**Flagellar assembly protein FliH (fliH), Escherichia coli**

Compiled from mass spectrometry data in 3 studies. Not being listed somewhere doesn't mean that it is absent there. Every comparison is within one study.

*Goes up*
periplasmic hGH production (Hbp signal peptide) vs empty vector, in Escherichia coli W3110 Δrha cells carrying a rhamnose-inducible expression vector, grown in LB: 1.8× (n=3)
nitroxoline-resistant mutant M7 vs wild type, in Escherichia coli ATCC 25922 grown to early stationary phase in Mueller-Hinton broth: 1.7× (n=4)

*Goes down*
tolC ybjP double deletion vs wild type, exponential phase, in Escherichia coli BW25113 cells grown in Mueller Hinton broth, exponential phase: quantified only in WT exponential (n=3)
tolC ybjP double deletion vs wild type, stationary phase, in Escherichia coli BW25113 cells grown in Mueller Hinton broth, stationary phase: quantified only in WT stationary (n=3)